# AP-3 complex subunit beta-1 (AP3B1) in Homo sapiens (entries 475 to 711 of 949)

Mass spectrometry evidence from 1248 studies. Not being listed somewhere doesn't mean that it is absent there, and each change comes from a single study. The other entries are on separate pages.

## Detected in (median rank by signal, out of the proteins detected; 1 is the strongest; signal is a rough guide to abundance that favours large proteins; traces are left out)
SK-N-BE(2) cells; no. 1700 of 6600 (2 studies, 1400 to 2100)
MEG-01 cells; no. 1800 of 7300 (2 studies, 1600 to 2100)
SW480 and SW620 cells; no. 1300 of 3700 (1 study)
CHP-212 cells; no. 940 of 1900 (1 study)
keratinocytes; no. 1400 of 4100 (6 studies, 810 to 2500)
induced neurons; no. 1900 of 7600 (3 studies, 1700 to 1900)
colorectal tumor; no. 1400 of 4000 (5 studies, 800 to 1600)
AC16 cells; no. 1800 of 6500 (2 studies, 1600 to 1900)
SUIT-2 cells; no. 1100 of 2500 (1 study)
induced regulatory T cells; no. 1300 of 3500 (1 study)
SK-MEL-239 cells; no. 1500 of 4700 (1 study)
KURAMOCHI cells; no. 1600 of 5100 (1 study)
SK-HEP-1 cells; no. 1300 of 3600 (1 study)
CaOV3 cells; no. 1600 of 5000 (1 study)
MD55A3 cells; no. 1900 of 7700 (1 study)
sperm; no. 1500 of 4500 (6 studies, 760 to 3200)
143B cells; no. 1500 of 4500 (1 study)
SEM cells; no. 2000 of 8100 (1 study)
SW480 cells; no. 1800 of 6900 (7 studies, 450 to 2900)
blood platelets; no. 970 of 1900 (3 studies, 550 to 1300)
BT40 cells; no. 1500 of 4600 (1 study)
colon organoids; no. 1300 of 3300 (3 studies, 340 to 1700)
occipital artery; no. 1400 of 4200 (1 study)
NIH:OVCAR-3 cells; no. 1600 of 4900 (1 study)
right ventricle myocardium; no. 1100 of 2600 (1 study)
naive B cells; no. 1300 of 3300 (2 studies, 1200 to 1300)
Ramos cells; no. 1500 of 4500 (5 studies, 900 to 2600)
DAOY cells; no. 1700 of 5900 (2 studies, 1400 to 2100)
HL-60 cells; no. 1700 of 5700 (3 studies, 700 to 2600)
SNU-387 cells; no. 1800 of 6300 (2 studies, 1600 to 2000)
ileum; no. 1300 of 3500 (1 study)
heart left ventricle; no. 1900 of 6800 (2 studies, 1700 to 2100)
AML cells; no. 1800 of 6000 (3 studies, 1700 to 2700)
right atrium; no. 1700 of 5200 (2 studies, 1300 to 2000)
EGI-1 cells; no. 1700 of 5800 (1 study)
BxPC-3 cells; no. 1300 of 3300 (3 studies)
lung; no. 1500 of 4000 (8 studies, middle half 1200 to 1700)
craniopharyngioma; no. 1400 of 3600 (1 study)
placenta; no. 930 of 1600 (3 studies, 930 to 1400)
RKO cells; no. 1700 of 5600 (8 studies, middle half 1600 to 2000)
circulating osteoprogenitor cells; no. 1200 of 2900 (1 study)
UT-7 cells; no. 1800 of 5900 (1 study)
distal colon; no. 930 of 1600 (1 study)
SW1710 cells; no. 1200 of 2500 (1 study)
proximal colon; no. 930 of 1600 (1 study)
neural stem cell spheroids; no. 1200 of 2600 (1 study)
sensorimotor cortex; no. 1300 of 3200 (1 study)
left atrium; no. 1700 of 5300 (1 study)
SK-N-SH cells (Homo sapiens with West Nile virus); no. 1400 of 3200 (1 study)
Huh-7 Lunet cells; no. 1200 of 2700 (1 study)
lymph node perfusate; no. 920 of 1500 (1 study)
SiHa cells; no. 900 of 1400 (1 study)
2-cell embryo; no. 1900 of 6100 (1 study)
hTERT-BJ-5ta fibroblasts; no. 1200 of 2300 (1 study)
H292 cells; no. 980 of 1700 (1 study)
terminal ileum; no. 940 of 1500 (1 study)
CD3+ T cells; no. 1300 of 3100 (1 study)
peripheral blood leukocytes; no. 1500 of 4100 (1 study)
iPSC-derived podocytes; no. 1400 of 3400 (1 study)
intrahepatic cholangiocarcinoma cell lines; no. 1200 of 2700 (1 study)
transplanted colon organoids; no. 1700 of 4700 (1 study)
PL45 cells; no. 1200 of 2500 (1 study)
SK-N-SH cells (Homo sapiens with Japanese encephalitis virus); no. 1400 of 3200 (1 study)
Hs 766T cells; no. 1300 of 2700 (1 study)
mature monocyte-derived dendritic cells (Homo sapiens with human herpesvirus 2); no. 1500 of 3800 (1 study)
SET-2 cells; no. 1900 of 5900 (1 study)
LN-229 cells; no. 1300 of 2900 (1 study)
H1688 cells; no. 1100 of 2200 (1 study)
temporal cortex; no. 1700 of 4800 (2 studies, 970 to 2400)
granulosa cells; no. 1500 of 4000 (4 studies, 1000 to 1900)
HD-MB03 cells; no. 1600 of 4300 (2 studies, 1400 to 1800)
iPSC-derived cardiomyocyte differentiation culture; no. 1600 of 4400 (1 study)
HT-1080 cells; no. 1700 of 5000 (5 studies, 990 to 2500)
prostate cancer cells; no. 2200 of 8400 (2 studies, 2100 to 2400)
stratum corneum; no. 1500 of 3500 (1 study)
HMC3 cells; no. 2200 of 8100 (2 studies, 1600 to 2900)
frontal lobe; no. 1300 of 3000 (1 study)
WPMY-1 cells; no. 1400 of 3100 (1 study)
breast cell lines; no. 1200 of 2300 (1 study)
iPSC-derived neurons; no. 2000 of 6600 (5 studies, 1400 to 4100)
SK-N-SH cells; no. 1400 of 3300 (1 study)
Flp-In T-REx 293 cells; no. 2300 of 8300 (1 study)
SK-BR-3 cells; no. 1900 of 5600 (3 studies, 360 to 2900)
middle temporal gyrus; no. 1400 of 3200 (1 study)
SU.86.86 cells; no. 2200 of 7900 (1 study)
C-28/I2 cells; no. 1600 of 3800 (1 study)
cardiac organoids; no. 1800 of 5000 (2 studies)
visceral adipose tissue; no. 1200 of 2300 (3 studies, 1000 to 1400)
leukemic stem/progenitor cells; no. 2200 of 7800 (1 study)
HCC1937 cells; no. 1600 of 4100 (1 study)
Huh7 xenograft tumor (Homo sapiens with Mus musculus); no. 1700 of 4400 (1 study)
glioblastoma tumor; no. 1400 of 3100 (1 study)
prefrontal cortex; no. 2400 of 8500 (1 study)
SK-MEL-2 cells; no. 2100 of 6600 (1 study)
H1944 cells; no. 1300 of 2700 (1 study)
OMM2.3 cells; no. 1500 of 3300 (1 study)
VM-Cub-1 cells; no. 1300 of 2400 (1 study)
OCI cells; no. 1400 of 2900 (1 study)
oral squamous cell carcinoma; no. 1700 of 4600 (1 study)
trophectoderm-like cells; no. 2400 of 8600 (1 study)
anterior lens capsule; no. 1900 of 5500 (1 study)
mobilized peripheral blood CD34+ cells; no. 2400 of 8300 (1 study)
C1R cells; no. 1200 of 2200 (1 study)
MDA-MB-435 cells; no. 1200 of 2000 (1 study)
JHOC-5 cells; no. 2200 of 6900 (2 studies, 1900 to 2400)
bone marrow leukemic blasts; no. 1200 of 2200 (1 study)
stem cell-derived cardiomyocyte aggregates; no. 1600 of 4000 (1 study)
liver; no. 1800 of 4800 (17 studies, middle half 1200 to 2000)
MO3.13 cells; no. 1100 of 1700 (1 study)
hepatocytes; no. 1700 of 4100 (7 studies, 870 to 2300)
triple-negative breast cancer cells; no. 1300 of 2300 (1 study)
carotid atherosclerotic plaque; no. 1800 of 4400 (1 study)
IMR-90 cells; no. 2300 of 7500 (1 study)
HPDE cells; no. 1300 of 2500 (1 study)
sputum; no. 1300 of 2600 (1 study)
adipose-derived stem cells; no. 1500 of 3100 (1 study)
rectal cancer; no. 1700 of 4000 (1 study)
induced hepatocytes; no. 2000 of 5900 (1 study)
brain organoids (Homo sapiens with Oropouche virus); no. 1900 of 5200 (1 study)
COR-L24 cells; no. 2500 of 8500 (1 study)
EBC-1 cells; no. 2300 of 7100 (1 study)
femoral artery; no. 1600 of 3600 (1 study)
LNCaP cells; no. 2100 of 6100 (6 studies, 1200 to 2300)
paraganglioma; no. 1600 of 3500 (1 study)
iPSC-derived dopaminergic neurons; no. 2600 of 8800 (1 study)
CD8+ T cells; no. 1400 of 2600 (3 studies)
RMG-1 cells; no. 1400 of 2500 (1 study)
hCMEC/D3 cells; no. 2000 of 5500 (2 studies, 1800 to 2300)
hepatocyte spheroids; no. 1600 of 3200 (3 studies, 610 to 2000)
SUIT-2.028 cells; no. 1100 of 1700 (1 study)
HK-2 cells (Homo sapiens with Severe acute respiratory syndrome coronavirus 2); no. 1800 of 4300 (1 study)
A431/CCKBR cells; no. 1600 of 3500 (1 study)
thyroid; no. 1300 of 2100 (2 studies, 1200 to 1300)
MKN cells; no. 1300 of 2200 (1 study)
LM3 cells; no. 2000 of 5300 (1 study)
SK-N-BE(2) cells (Homo sapiens with Human alphaherpesvirus 3); no. 2100 of 5600 (1 study)
brainstem organoids; no. 1500 of 3000 (1 study)
HEL cells; no. 2100 of 5500 (1 study)
patient-derived glioblastoma cells; no. 1800 of 4100 (1 study)
HFE cells; no. 1100 of 1700 (1 study)
RH36 cells; no. 1800 of 4300 (1 study)
tonsil; no. 1700 of 3600 (2 studies, 1400 to 1900)
Merkel cell carcinoma xenograft tumor (Homo sapiens with Mus musculus); no. 2900 of 11000 (1 study)
myotubes; no. 1400 of 2500 (3 studies, 830 to 2000)
bile duct; no. 1900 of 4600 (1 study)
NUGC cells; no. 1300 of 2200 (1 study)
neutrophils; no. 1600 of 3100 (4 studies, 1000 to 1800)
451Lu cells; no. 1800 of 4000 (1 study)
OVCAR-8 cells; no. 1800 of 4100 (2 studies, 1100 to 2600)
HMEC-1 cells; no. 1600 of 3300 (1 study)
seminal vesicle; no. 1200 of 1800 (1 study)
sonicate fluid; no. 1500 of 2700 (1 study)
CuFi-5 cells; no. 1700 of 3700 (1 study)
ReN-derived astrocytes; no. 1400 of 2300 (1 study)
AMO-1 cells; no. 2100 of 5300 (1 study)
ERα-CALUX cells; no. 2000 of 4700 (1 study)
HFF cells infected with parasites (Toxoplasma gondii with Homo sapiens); no. 1800 of 4000 (1 study)
BE(2)-C cells; no. 2500 of 7400 (1 study)
WM-266-4 cells; no. 1400 of 2500 (1 study)
endometrium; no. 1800 of 4000 (1 study)
jejunal enterocytes; no. 2300 of 6200 (1 study)
tumor-associated macrophages; no. 2000 of 4700 (2 studies, 960 to 3000)
22Rv1 cells; no. 2200 of 6000 (5 studies, 1400 to 2900)
teratoma; no. 1700 of 3400 (1 study)
pluripotent stem cells; no. 2200 of 5600 (1 study)
Patu-T cells; no. 1500 of 2800 (1 study)
CHME3 cells; no. 1800 of 3800 (1 study)
MKL-1 cells (Homo sapiens with Merkel cell polyomavirus); no. 1800 of 3900 (1 study)
iPSC-derived midbrain progenitor cells; no. 2400 of 6700 (1 study)
placental villi; no. 1700 of 3200 (1 study)
conventional CD4+ T cells; no. 1600 of 3000 (1 study)
regulatory T cells; no. 1600 of 3100 (1 study)
vertebra bone marrow; no. 2200 of 5400 (1 study)
HFE145 cells; no. 1400 of 2400 (1 study)
hepatocyte-like cells; no. 1700 of 3300 (1 study)
LGG275 astrocytoma cells; no. 2100 of 5300 (1 study)
anus; no. 1500 of 2600 (1 study)
jejunal enteroids; no. 2400 of 6700 (1 study)
Expi293F cells; no. 1700 of 3400 (1 study)
neuroblastoma cells; no. 1900 of 3800 (1 study)
UMRC-2 cells; no. 1500 of 2400 (1 study)
gingival crevicular fluid (Homo sapiens with microbial community); no. 1500 of 2500 (1 study)
OVCAR-3 cells; no. 2800 of 8700 (2 studies, 1300 to 4300)
NCI-H292 cells; no. 1400 of 2000 (1 study)
pancreatic stellate cells; no. 2000 of 4200 (1 study)
HCA2 fibroblasts; no. 1400 of 2000 (1 study)
high-grade glioma; no. 1800 of 3500 (2 studies, 1600 to 2000)
N/TERT-1 keratinocytes; no. 2600 of 6900 (1 study)
medulloblastoma; no. 2700 of 7700 (2 studies, 2200 to 3200)
prostate; no. 1600 of 2500 (3 studies, 1500 to 1600)
placental villi (Homo sapiens with Zika virus); no. 1800 of 3200 (1 study)
HEK293T cells (Homo sapiens with Severe acute respiratory syndrome coronavirus 2); no. 2300 of 5200 (1 study)
KYSE-270 cells; no. 2900 of 8300 (1 study)
MKN45 cells; no. 1600 of 2400 (1 study)
cerebral cortex; no. 2500 of 6200 (2 studies, 2400 to 2600)
vertebra; no. 2400 of 5700 (1 study)
QH cells; no. 1900 of 3500 (1 study)
bone marrow; no. 2000 of 3800 (2 studies, 1300 to 2700)
choroid plexus organoids; no. 2500 of 6300 (1 study)
olfactory mucosa; no. 1900 of 3300 (1 study)
skin tumor; no. 2600 of 6500 (1 study)
pelvis; no. 2400 of 5400 (1 study)
colon cancer cells; no. 2500 of 6100 (1 study)
bone marrow plasma cells; no. 2000 of 3900 (1 study)
H1975 cells; no. 1800 of 3000 (1 study)
adrenal medulla; no. 1600 of 2400 (1 study)
thymus; no. 1800 of 3100 (1 study)
myocardium; no. 2500 of 6000 (1 study)
SK-N-BE(2)-C cells; no. 2200 of 4700 (1 study)
blastocyst; no. 2500 of 5800 (1 study)
jejunal mucosa; no. 2600 of 6400 (1 study)
heart; no. 2100 of 4300 (2 studies, 1700 to 2600)
ABC-1 cells; no. 1900 of 3300 (1 study)
urinary bladder; no. 2200 of 4600 (1 study)
left ventricle; no. 2300 of 5000 (5 studies, 2100 to 2800)
CD34+ bone marrow cells; no. 2100 of 4100 (1 study)
BeWo b30 cells; no. 2100 of 4000 (1 study)
epithelial cells; no. 1800 of 2900 (1 study)
CD8+ T cell clones; no. 1800 of 2800 (1 study)
white matter; no. 2400 of 5200 (2 studies)
meninges; no. 1900 of 3100 (1 study)
A375R cells; no. 2500 of 5600 (1 study)
colon submucosa/wall; no. 1800 of 3000 (1 study)
CD4+ CAR-T cells; no. 2400 of 5100 (1 study)
cortical organoids; no. 2400 of 4900 (4 studies, 1700 to 4000)
esophageal epithelium; no. 1700 of 2500 (1 study)
tear fluid; no. 1900 of 3100 (3 studies, 1200 to 2000)
skull; no. 2200 of 4200 (2 studies, 2000 to 2500)
skull bone marrow; no. 2300 of 4300 (1 study)
HSMM-C3 cells; no. 2300 of 4100 (1 study)
pelvis bone marrow; no. 2600 of 5500 (1 study)
medulloblastoma tumor; no. 3200 of 8300 (1 study)
brain; no. 2600 of 5100 (3 studies, 1900 to 2700)
blood; no. 2100 of 3400 (1 study)
NCI-H1650 cells; no. 2100 of 3300 (1 study)
WaGa cells (Homo sapiens with Merkel cell polyomavirus); no. 2300 of 4200 (1 study)
primary hepatocytes; no. 2700 of 5400 (2 studies, 2600 to 2800)